# Transcription elongation factor B polypeptide 1 (TCEB1), Homo sapiens [E5RHG8]

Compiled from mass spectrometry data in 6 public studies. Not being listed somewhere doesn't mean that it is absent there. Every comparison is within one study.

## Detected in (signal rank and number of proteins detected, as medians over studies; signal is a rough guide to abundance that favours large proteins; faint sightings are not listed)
T24 cells | no. 1600 of 5700 (1 study)
retina | no. 1200 of 2100 (1 study)
blood platelets | no. 2000 of 4100 (1 study)
osteosarcoma cells | no. 3200 of 7100 (1 study)
osteoblasts | no. 3300 of 7100 (1 study)
giant cell tumor of bone cells | no. 3500 of 7000 (1 study)
bone marrow mesenchymal stem cells | no. 3600 of 7100 (1 study)

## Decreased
day 7 of differentiation vs day 0 iPSCs — human Ff-I01 iPSCs differentiated into hepatocyte-like cells in 2D culture — 1.3-fold (n=3)
day 17 of differentiation vs day 0 iPSCs — human Ff-I01 iPSCs differentiated into hepatocyte-like cells in 2D culture — 1.7-fold (n=2)

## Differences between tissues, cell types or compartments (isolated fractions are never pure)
nucleus vs cytosol, resting cells — Homo sapiens CD4+ T cells — 2.5-fold lower (n=3)
membrane/organelle fraction vs cytosol, resting cells — Homo sapiens CD4+ T cells — 2.2-fold lower (n=3)